**Rattus norvegicus Bub1b – BUB1 mitotic checkpoint serine/threonine kinase B**

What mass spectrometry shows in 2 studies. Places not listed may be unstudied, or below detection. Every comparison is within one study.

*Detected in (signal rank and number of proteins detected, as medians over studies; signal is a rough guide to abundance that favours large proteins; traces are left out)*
• heart primordium — #2900 of 7200 (1 study)
• INS-1E cells — #4500 of 10000 (1 study)
• primitive heart tube — #4200 of 7100 (1 study)

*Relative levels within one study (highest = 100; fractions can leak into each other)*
• fractions of INS-1E cells: cytoplasm 100, whole 45, nucleus 23, membranes 19

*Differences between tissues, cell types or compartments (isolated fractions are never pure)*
• cytoplasm vs total lysate — Rattus norvegicus INS-1E cells — 1.6-fold higher (n=3)
• membrane fraction vs total lysate — Rattus norvegicus INS-1E cells — 2.9-fold lower (n=3)
• nucleus vs total lysate — Rattus norvegicus INS-1E cells — 2.1-fold lower (n=3)